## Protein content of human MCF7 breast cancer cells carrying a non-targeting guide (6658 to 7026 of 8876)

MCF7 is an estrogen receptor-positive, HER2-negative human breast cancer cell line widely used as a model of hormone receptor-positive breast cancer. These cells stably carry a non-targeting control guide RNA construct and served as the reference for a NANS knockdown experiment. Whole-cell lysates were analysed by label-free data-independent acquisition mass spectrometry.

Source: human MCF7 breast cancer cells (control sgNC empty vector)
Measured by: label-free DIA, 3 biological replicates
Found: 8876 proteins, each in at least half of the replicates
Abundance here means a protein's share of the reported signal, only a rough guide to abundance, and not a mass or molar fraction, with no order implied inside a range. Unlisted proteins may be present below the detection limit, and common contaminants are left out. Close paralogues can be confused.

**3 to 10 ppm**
symbol	accession	description
A8K129	A8K129	cDNA FLJ75032, highly similar to Homo sapiens unc-84 homolog B (C. elegans) (UNC84B), mRNA
AADAT	Q8N5Z0	Kynurenine/alpha-aminoadipate aminotransferase, mitochondrial
ABHD4	Q8TB40	(Lyso)-N-acylphosphatidylethanolamine lipase
ABITRAM	Q9NX38	Protein Abitram
ACACB	O00763	Acetyl-CoA carboxylase 2
ACSM3	Q53FZ2	Acyl-coenzyme A synthetase ACSM3, mitochondrial
ACVR1	Q04771	Activin receptor type-1
ADCK1	Q86TW2	AarF domain-containing protein kinase 1
ADCY3	O60266	Adenylate cyclase type 3
AFG1L	Q8WV93	AFG1-like ATPase
ALAS1	P13196	5-aminolevulinate synthase, non-specific, mitochondrial
ALG14	Q96F25	UDP-N-acetylglucosamine transferase subunit ALG14
ALG6	Q9Y672	Dolichyl pyrophosphate Man9GlcNAc2 alpha-1,3-glucosyltransferase
ALKBH1	Q13686	Nucleic acid dioxygenase ALKBH1
AMZ2	Q86W34	Archaemetzincin-2
ANGEL1	Q9UNK9	Protein angel homolog 1
ANO8	Q9HCE9	Anoctamin-8
AP1AR	Q63HQ0	AP-1 complex-associated regulatory protein
AP3M2	P53677	AP-3 complex subunit mu-2
AP5M1	Q9H0R1	AP-5 complex subunit mu-1
AP5S1	Q9NUS5	AP-5 complex subunit sigma-1
APBB2	Q92870	Amyloid beta precursor protein binding family B member 2
ARID3A	Q99856	AT-rich interactive domain-containing protein 3A
ARL14EP	Q8N8R7	ARL14 effector protein
ARMC5	Q96C12	Armadillo repeat-containing protein 5
ASIC1	P78348	Acid-sensing ion channel 1
ATF6	P18850	Cyclic AMP-dependent transcription factor ATF-6 alpha
ATG4A	Q8WYN0	Cysteine protease ATG4A
ATXN7L3	Q14CW9	Ataxin-7-like protein 3
AXIN1	O15169	Axin-1
B2RCM3	B2RCM3	Calpain-2 catalytic subunit
B3KQX0	B3KQX0	cDNA FLJ33228 fis, clone ASTRO2001122, highly similar to Zinc finger protein 64, isoforms 1 and 2
B4DEL4	B4DEL4	cDNA FLJ52122, moderately similar to Creatine kinase, ubiquitous mitochondrial
B4GALT3	O60512	Beta-1,4-galactosyltransferase 3
B4GALT4	O60513	Beta-1,4-galactosyltransferase 4
BCAR3	O75815	Breast cancer anti-estrogen resistance protein 3
BICRAL	Q6AI39	BRD4-interacting chromatin-remodeling complex-associated protein-like
BLTP3A	Q6BDS2	Bridge-like lipid transfer protein family member 3A
BMP2K	Q9NSY1	BMP-2-inducible protein kinase
BNIPL	Q7Z465	Bcl-2/adenovirus E1B 19 kDa-interacting protein 2-like protein
BRCA2	P51587	Breast cancer type 2 susceptibility protein
BRF1	Q92994	Transcription factor IIIB 90 kDa subunit
BTBD7	Q9P203	BTB/POZ domain-containing protein 7
BTBD9	Q96Q07	BTB/POZ domain-containing protein 9
C19orf47	Q8N9M1	Uncharacterized protein C19orf47
C1GALT1C1	Q96EU7	C1GALT1-specific chaperone 1
C1QTNF6	Q9BXI9	Complement C1q tumor necrosis factor-related protein 6
C3orf33	Q6P1S2	Protein C3orf33
C6orf136	Q5SQH8	Uncharacterized protein C6orf136
C8orf76	Q96K31	Uncharacterized protein C8orf76
CACNB3	P54284	Voltage-dependent L-type calcium channel subunit beta-3
CACTIN	Q8WUQ7	Splicing factor Cactin
CALB2	P22676	Calretinin
CALCOCO2	Q13137	Calcium-binding and coiled-coil domain-containing protein 2
CASTOR2	A6NHX0	Cytosolic arginine sensor for mTORC1 subunit 2
CCNA2	P20248	Cyclin-A2
CCNDBP1	O95273	Cyclin-D1-binding protein 1
CCPG1	Q9ULG6	Cell cycle progression protein 1
CD82	P27701	CD82 antigen
CD99L2	Q8TCZ2	CD99 antigen-like protein 2
CDK17	Q00537	Cyclin-dependent kinase 17
CDPF1	Q6NVV7	Cysteine-rich DPF motif domain-containing protein 1
CEBPA	P49715	CCAAT/enhancer-binding protein alpha
CENPK	Q9BS16	Centromere protein K
CENPQ	Q7L2Z9	Centromere protein Q
CES2	O00748	Cocaine esterase
CHAC2	Q8WUX2	Glutathione-specific gamma-glutamylcyclotransferase 2
CHSY1	Q86X52	Chondroitin sulfate synthase 1
CIRBP	Q14011	Cold-inducible RNA-binding protein
CLASRP	Q8N2M8	CLK4-associating serine/arginine rich protein
CMPK2	Q5EBM0	UMP-CMP kinase 2, mitochondrial
CNOT11	Q9UKZ1	CCR4-NOT transcription complex subunit 11
CNOT6L	Q96LI5	CCR4-NOT transcription complex subunit 6-like
COL6A1	P12109	Collagen alpha-1(VI) chain
COL6A3	P12111	Collagen alpha-3(VI) chain
CORO2A	Q92828	Coronin-2A
COX10	Q12887	Protoheme IX farnesyltransferase, mitochondrial
CPEB4	Q17RY0	Cytoplasmic polyadenylation element-binding protein 4
CPNE4	Q96A23	Copine-4
CRYBG2	Q8N1P7	Beta/gamma crystallin domain-containing protein 2
CSNK1G1	Q9HCP0	Casein kinase I isoform gamma-1
CTDNEP1	O95476	CTD nuclear envelope phosphatase 1
CTNNAL1	Q9UBT7	Alpha-catulin
CYTH1	Q15438	Cytohesin-1
DALRD3	Q5D0E6	DALR anticodon-binding domain-containing protein 3
DDIT4	Q9NX09	DNA damage-inducible transcript 4 protein
DEDD	O75618	Death effector domain-containing protein
DENND4B	O75064	DENN domain-containing protein 4B
DEPDC5	O75140	GATOR1 complex protein DEPDC5
DGKD	Q16760	Diacylglycerol kinase delta
DGKE	P52429	Diacylglycerol kinase epsilon
DHRSX	Q8N5I4	Polyprenol dehydrogenase
DKFZp686M0619	Q5HYD9	Uncharacterized protein DKFZp686M0619
DNAJB14	Q8TBM8	DnaJ homolog subfamily B member 14
DNAJC15	Q9Y5T4	DnaJ homolog subfamily C member 15
DNAJC30	Q96LL9	DnaJ homolog subfamily C member 30, mitochondrial
DNAL1	Q4LDG9	Dynein axonemal light chain 1
DNASE1L1	P49184	Deoxyribonuclease-1-like 1
DOCK8	Q8NF50	Dedicator of cytokinesis protein 8
DSC2	Q02487	Desmocollin-2
DSN1	Q9H410	Kinetochore-associated protein DSN1 homolog
DUSP11	O75319	RNA/RNP complex-1-interacting phosphatase
EAF1	Q96JC9	ELL-associated factor 1
EDRF1	Q3B7T1	Erythroid differentiation-related factor 1
EEIG1	Q5T9C2	Early estrogen-induced gene 1 protein
EFCAB14	O75071	EF-hand calcium-binding domain-containing protein 14
EGFR	P00533	Epidermal growth factor receptor
ELF1	P32519	ETS-related transcription factor Elf-1
ELFN1	P0C7U0	Protein ELFN1
ELP6	Q0PNE2	Elongator complex protein 6
ENDOV	Q8N8Q3	Endonuclease V
ENTR1	Q96C92	Endosome-associated-trafficking regulator 1
ERCC5	P28715	DNA excision repair protein ERCC-5
ERRFI1	Q9UJM3	ERBB receptor feedback inhibitor 1
ETV6	P41212	Transcription factor ETV6
EXT2	Q93063	Exostosin-2
EXTL2	Q9UBQ6	Exostosin-like 2
FAAP100	Q0VG06	Fanconi anemia core complex-associated protein 100
FARP2	O94887	FERM, ARHGEF and pleckstrin domain-containing protein 2
FAS	P25445	Tumor necrosis factor receptor superfamily member 6
FBXO9	Q9UK97	F-box only protein 9
FERMT1	Q9BQL6	Fermitin family homolog 1
FGFR4	P22455	Fibroblast growth factor receptor 4
FLVCR1	Q9Y5Y0	Choline/ethanolamine transporter FLVCR1
FLVCR2	Q9UPI3	Choline/ethanolamine transporter FLVCR2
FOSL2	P15408	Fos-related antigen 2
FRS2	Q8WU20	Fibroblast growth factor receptor substrate 2
FZR1	Q9UM11	Fizzy-related protein homolog
GAS2L1	Q99501	GAS2-like protein 1
GBA2	Q9HCG7	Non-lysosomal glucosylceramidase
GGNBP2	Q9H3C7	Gametogenetin-binding protein 2
GGT7	Q9UJ14	Glutathione hydrolase 7
GMCL1	Q96IK5	Germ cell-less protein-like 1
GPAT3	Q53EU6	Glycerol-3-phosphate acyltransferase 3
GPC1	P35052	Glypican-1
GPRASP2	Q96D09	G-protein coupled receptor-associated sorting protein 2
GTPBP2	Q9BX10	GTP-binding protein 2
HAUS2	Q9NVX0	HAUS augmin-like complex subunit 2
HAUS7	Q99871	HAUS augmin-like complex subunit 7
HDAC7	Q8WUI4	Histone deacetylase 7
HGD	Q93099	Homogentisate 1,2-dioxygenase
HOXC10	Q9NYD6	Homeobox protein Hox-C10
HPS5	Q9UPZ3	BLOC-2 complex member HPS5
HYKK	A2RU49	Hydroxylysine kinase
ID3	Q02535	DNA-binding protein inhibitor ID-3
IFRD2	Q12894	Interferon-related developmental regulator 2
IFT25	Q9Y547	Intraflagellar transport protein 25 homolog
IFT46	Q9NQC8	Intraflagellar transport protein 46 homolog
IFT56	A0AVF1	Intraflagellar transport protein 56
IFT88	Q13099	Intraflagellar transport protein 88 homolog
INSR	P06213	Insulin receptor
IQSEC2	Q5JU85	IQ motif and SEC7 domain-containing protein 2
IRF2BP2	Q7Z5L9	Interferon regulatory factor 2-binding protein 2
ITM2C	Q9NQX7	Integral membrane protein 2C
JMJD1C	Q15652	Probable JmjC domain-containing histone demethylation protein 2C
KAT6A	Q92794	Histone acetyltransferase KAT6A
KATNB1	Q9BVA0	Katanin p80 WD40 repeat-containing subunit B1
KCNN4	O15554	Intermediate conductance calcium-activated potassium channel protein 4
KIF20B	Q96Q89	Kinesin-like protein KIF20B
KLF10	Q13118	Krueppel-like factor 10
KLHDC3	Q9BQ90	Kelch domain-containing protein 3
KLHL11	Q9NVR0	Kelch-like protein 11
KLHL13	Q9P2N7	Kelch-like protein 13
KLHL9	Q9P2J3	Kelch-like protein 9
KPTN	Q9Y664	KICSTOR complex protein kaptin
L3MBTL3	Q96JM7	Lethal(3)malignant brain tumor-like protein 3
LANCL2	Q9NS86	LanC-like protein 2
LATS1	O95835	Serine/threonine-protein kinase LATS1
LIAT1	Q6ZQX7	Protein LIAT1
LIN37	Q96GY3	Protein lin-37 homolog
LIN9	Q5TKA1	Protein lin-9 homolog
LOXL2	Q9Y4K0	Lysyl oxidase homolog 2
LPCAT2	Q7L5N7	Lysophosphatidylcholine acyltransferase 2
LRP11	Q86VZ4	Low-density lipoprotein receptor-related protein 11
LRRC7	Q96NW7	Leucine-rich repeat-containing protein 7
LSM1	O15116	U6 snRNA-associated Sm-like protein LSm1
LZTS2	Q9BRK4	Leucine zipper putative tumor suppressor 2
MAN2C1	Q9NTJ4	Alpha-mannosidase 2C1
MAP3K6	O95382	Mitogen-activated protein kinase kinase kinase 6
MAP4K2	Q12851	Mitogen-activated protein kinase kinase kinase kinase 2
MAP9	Q49MG5	Microtubule-associated protein 9
MARF1	Q9Y4F3	Meiosis regulator and mRNA stability factor 1
MATK	P42679	Megakaryocyte-associated tyrosine-protein kinase
MBIP	Q9NS73	MAP3K12-binding inhibitory protein 1
MBLAC1	A4D2B0	Metallo-beta-lactamase domain-containing protein 1
METTL25	Q8N6Q8	Probable methyltransferase-like protein 25
Mgu	P10746	Uroporphyrinogen-III synthase
MKRN1	Q9UHC7	E3 ubiquitin-protein ligase makorin-1
MLXIP	Q9HAP2	MLX-interacting protein
MOB3A	Q96BX8	MOB kinase activator 3A
MOCOS	Q96EN8	Molybdenum cofactor sulfurase
MPDZ	O75970	Multiple PDZ domain protein
MPLKIP	Q8TAP9	M-phase-specific PLK1-interacting protein
MSL3	Q8N5Y2	MSL complex subunit 3
MTF2	Q9Y483	Metal-response element-binding transcription factor 2
MTFR1L	Q9H019	Mitochondrial fission regulator 1-like
MTHFR	P42898	Methylenetetrahydrofolate reductase (NADPH)
MTRR	Q9UBK8	Methionine synthase reductase
MUTYH	Q9UIF7	Adenine DNA glycosylase
NADK	O95544	NAD kinase
NCOA2	Q15596	Nuclear receptor coactivator 2
NDUFB11	Q9NX14	NADH dehydrogenase [ubiquinone] 1 beta subcomplex subunit 11, mitochondrial
NEIL2	Q969S2	Endonuclease 8-like 2
NFATC1	O95644	Nuclear factor of activated T-cells, cytoplasmic 1
NOCT	Q9UK39	Nocturnin
NOTCH1	P46531	Neurogenic locus notch homolog protein 1
NR4A3	Q92570	Nuclear receptor subfamily 4 group A member 3
NRGN	Q92686	Neurogranin
NSUN3	Q9H649	tRNA (cytosine(34)-C(5))-methyltransferase, mitochondrial
NUDT22	Q9BRQ3	Uridine diphosphate glucose pyrophosphatase NUDT22
NUDT7	P0C024	Peroxisomal coenzyme A diphosphatase NUDT7
OBSCN	Q5VST9	Obscurin
ORAI2	Q96SN7	Protein orai-2
ORC6	Q9Y5N6	Origin recognition complex subunit 6
OSBPL7	Q9BZF2	Oxysterol-binding protein-related protein 7
OTUD5	Q96G74	OTU domain-containing protein 5
PACS2	Q86VP3	Phosphofurin acidic cluster sorting protein 2
PAN3	Q58A45	PAN2-PAN3 deadenylation complex subunit PAN3
PAQR4	Q8N4S7	Progestin and adipoQ receptor family member 4
PBLD	P30039	Phenazine biosynthesis-like domain-containing protein
PBX1	P40424	Pre-B-cell leukemia transcription factor 1
PCGF6	Q9BYE7	Polycomb group RING finger protein 6
PDE5A	O76074	cGMP-specific 3',5'-cyclic phosphodiesterase
PER1	O15534	Period circadian protein homolog 1
PET100	P0DJ07	Protein PET100 homolog, mitochondrial
PFKFB4	Q16877	6-phosphofructo-2-kinase/fructose-2,6-bisphosphatase 4
PHACTR2	O75167	Phosphatase and actin regulator 2
PHF20	Q9BVI0	PHD finger protein 20
PHOSPHO1	Q8TCT1	Phosphoethanolamine/phosphocholine phosphatase
PIGB	Q92521	GPI alpha-1,2-mannosyltransferase 3
PIK3CA	P42336	Phosphatidylinositol 4,5-bisphosphate 3-kinase catalytic subunit alpha isoform
PLD1	Q13393	Phospholipase D1
PLD2	O14939	Phospholipase D2
PNKD	Q8N490	Probable thioesterase PNKD
PNMA1	Q8ND90	Paraneoplastic antigen Ma1
POLR1H	Q9P1U0	DNA-directed RNA polymerase I subunit RPA12
POM121	Q96HA1	Nuclear envelope pore membrane protein POM 121
PPIP5K1	Q6PFW1	Inositol hexakisphosphate and diphosphoinositol-pentakisphosphate kinase 1
PPM1L	Q5SGD2	Protein phosphatase 1L
PPP1R12B	O60237	Protein phosphatase 1 regulatory subunit 12B
PPP2R2D	Q66LE6	Serine/threonine-protein phosphatase 2A 55 kDa regulatory subunit B delta isoform
PPP2R3A	Q06190	Serine/threonine-protein phosphatase 2A regulatory subunit B'' subunit alpha
PRAG1	Q86YV5	Inactive tyrosine-protein kinase PRAG1
PRDM10	Q9NQV6	PR domain zinc finger protein 10
PRR12	Q9ULL5	Proline-rich protein 12
PRR36	Q9H6K5	Proline-rich protein 36
PRR5	P85299	Proline-rich protein 5
PRRT3	Q5FWE3	Proline-rich transmembrane protein 3
PTP4A1	Q93096	Protein tyrosine phosphatase type IVA 1
PTPRE	P23469	Receptor-type tyrosine-protein phosphatase epsilon
PYROXD1	Q8WU10	Pyridine nucleotide-disulfide oxidoreductase domain-containing protein 1
Q86SZ0	Q86SZ0	Full-length cDNA clone CS0DK012YO09 of HeLa cells of Homo sapiens (human)
RAD17	O75943	Cell cycle checkpoint protein RAD17
RAD51B	O15315	DNA repair protein RAD51 homolog 2
RBL2	Q08999	Retinoblastoma-like protein 2
RBM18	Q96H35	Probable RNA-binding protein 18
RBM3	P98179	RNA-binding protein 3
REPS2	Q8NFH8	RalBP1-associated Eps domain-containing protein 2
RERG	Q96A58	Ras-related and estrogen-regulated growth inhibitor
RFWD3	Q6PCD5	E3 ubiquitin-protein ligase RFWD3
RILP	Q96NA2	Rab-interacting lysosomal protein
RMI1	Q9H9A7	RecQ-mediated genome instability protein 1
RNF168	Q8IYW5	E3 ubiquitin-protein ligase RNF168
RP1	A0A1B0GUH0	RP1 axonemal microtubule associated
RPAP2	Q8IXW5	Putative RNA polymerase II subunit B1 CTD phosphatase RPAP2
RSAD1	Q9HA92	Radical S-adenosyl methionine domain-containing protein 1, mitochondrial
RWDD2B	P57060	RWD domain-containing protein 2B
SENP6	Q9GZR1	Sentrin-specific protease 6
SERPINA3	P01011	Alpha-1-antichymotrypsin
SGO2	Q562F6	Shugoshin 2
SH2B1	Q9NRF2	SH2B adapter protein 1
SH2B2	O14492	SH2B adapter protein 2
SH3D19	Q5HYK7	SH3 domain-containing protein 19
SHANK2	Q9UPX8	SH3 and multiple ankyrin repeat domains protein 2
SHROOM2	Q13796	Protein Shroom2
SIPA1L3	O60292	Signal-induced proliferation-associated 1-like protein 3
SKIL	P12757	Ski-like protein
SLC12A8	A0AV02	Solute carrier family 12 member 8
SLC18B1	Q6NT16	MFS-type transporter SLC18B1
SLC25A23	Q9BV35	Mitochondrial adenyl nucleotide antiporter SLC25A23
SLC25A33	Q9BSK2	Solute carrier family 25 member 33
SMG6	Q86US8	Telomerase-binding protein EST1A
SMIM26	A0A096LP01	Small integral membrane protein 26
SMIM7	Q9BQ49	Small integral membrane protein 7
SMURF1	Q9HCE7	E3 ubiquitin-protein ligase SMURF1
SNX13	Q9Y5W8	Sorting nexin-13
SNX18	Q96RF0	Sorting nexin-18
SP3	Q02447	Transcription factor Sp3
SPATA2L	Q8IUW3	Spermatogenesis-associated protein 2-like protein
SPRTN	Q9H040	DNA-dependent metalloprotease SPRTN
SSH2	Q76I76	Protein phosphatase Slingshot homolog 2
STIL	Q15468	SCL-interrupting locus protein
STK38L	Q9Y2H1	Serine/threonine-protein kinase 38-like
STRADA	Q7RTN6	STE20-related kinase adapter protein alpha
STYX	Q8WUJ0	Serine/threonine/tyrosine-interacting protein
SUPT20H	Q8NEM7	Transcription factor SPT20 homolog
SYNJ1	O43426	Synaptojanin-1
SYTL5	Q8TDW5	Synaptotagmin-like protein 5
TAB2	Q9NYJ8	TGF-beta-activated kinase 1 and MAP3K7-binding protein 2
TAF1C	Q15572	TATA box-binding protein-associated factor RNA polymerase I subunit C
TAF9B	Q9HBM6	Transcription initiation factor TFIID subunit 9B
TBCCD1	Q9NVR7	TBCC domain-containing protein 1
TBL1X	O60907	F-box-like/WD repeat-containing protein TBL1X
TBPL1	P62380	TATA box-binding protein-like 1
TCF3	P15923	Transcription factor E2-alpha
TCP11L1	Q9NUJ3	T-complex protein 11-like protein 1
TDRD3	Q9H7E2	Tudor domain-containing protein 3
TERF1	P54274	Telomeric repeat-binding factor 1
TGIF1	Q15583	Homeobox protein TGIF1
TIMP2	P16035	Metalloproteinase inhibitor 2
TMC6	Q7Z403	Transmembrane channel-like protein 6
TMEM181	Q9P2C4	Transmembrane protein 181
TMEM186	Q96B77	Transmembrane protein 186
TMEM222	Q9H0R3	Transmembrane protein 222
TMEM38B	Q9NVV0	Trimeric intracellular cation channel type B
TMEM50A	O95807	Transmembrane protein 50A
TNKS	O95271	Poly [ADP-ribose] polymerase tankyrase-1
TOGARAM1	Q9Y4F4	TOG array regulator of axonemal microtubules protein 1
TONSL	Q96HA7	Tonsoku-like protein
TOPBP1	Q92547	DNA topoisomerase 2-binding protein 1
TPST2	O60704	Protein-tyrosine sulfotransferase 2
TRAPPC5	Q8IUR0	Trafficking protein particle complex subunit 5
TRIM41	Q8WV44	E3 ubiquitin-protein ligase TRIM41
TRIM59	Q8IWR1	Tripartite motif-containing protein 59
TRIO	O75962	Triple functional domain protein
TRMT12	Q53H54	tRNA wybutosine-synthesizing protein 2 homolog
TTC17	Q96AE7	Tetratricopeptide repeat protein 17
TTYH3	Q9C0H2	Protein tweety homolog 3
TUBGCP6	Q96RT7	Gamma-tubulin complex component 6
TXNDC11	Q6PKC3	Thioredoxin domain-containing protein 11
UNC13B	O14795	Protein unc-13 homolog B
UPK3BL1/UPK3BL2	B0FP48	Uroplakin-3b-like protein 1
USP33	Q8TEY7	Ubiquitin carboxyl-terminal hydrolase 33
USP43	Q70EL4	Ubiquitin carboxyl-terminal hydrolase 43
UTP11	Q9Y3A2	Probable U3 small nucleolar RNA-associated protein 11
VAMP4	O75379	Vesicle-associated membrane protein 4
VRK3	Q8IV63	Serine/threonine-protein kinase VRK3
WDCP	Q9H6R7	WD repeat and coiled-coil-containing protein
WDR45	Q9Y484	WD repeat domain phosphoinositide-interacting protein 4
WHAMM	Q8TF30	WASP homolog-associated protein with actin, membranes and microtubules
WRN	Q14191	Bifunctional 3'-5' exonuclease/ATP-dependent helicase WRN
ZBTB43	O43298	Zinc finger and BTB domain-containing protein 43
ZDHHC6	Q9H6R6	Palmitoyltransferase ZDHHC6
ZFP36L2	P47974	mRNA decay activator protein ZFP36L2
ZFP62	Q8NB50	Zinc finger protein 62 homolog
ZFPM1	Q8IX07	Zinc finger protein ZFPM1
ZFYVE21	Q9BQ24	Zinc finger FYVE domain-containing protein 21
ZFYVE26	Q68DK2	Zinc finger FYVE domain-containing protein 26
ZHX1	Q9UKY1	Zinc fingers and homeoboxes protein 1
ZKSCAN4	Q969J2	Zinc finger protein with KRAB and SCAN domains 4
ZMAT3	Q9HA38	Zinc finger matrin-type protein 3
ZMYM1	Q5SVZ6	Zinc finger MYM-type protein 1
ZNF100	Q8IYN0	Zinc finger protein 100
ZNF131	P52739	Zinc finger protein 131
ZNF143	P52747	Zinc finger protein 143
ZNF219	Q9P2Y4	Zinc finger protein 219
ZNF250	P15622	Zinc finger protein 250
ZNF267	Q14586	Zinc finger protein 267
ZNF30	P17039	Zinc finger protein 30
ZNF335	Q9H4Z2	Zinc finger protein 335
ZNF358	Q9NW07	Zinc finger protein 358
ZNF467	Q7Z7K2	Zinc finger protein 467
ZNF566	Q969W8	Zinc finger protein 566
ZNF644	Q9H582	Zinc finger protein 644
ZNF652	Q9Y2D9	Zinc finger protein 652
ZNF865	P0CJ78	Zinc finger protein 865
ZNF91	Q05481	Zinc finger protein 91
ZNF93	P35789	Zinc finger protein 93
ZWINT	O95229	Outer kinetochore KNL1 complex subunit ZWINT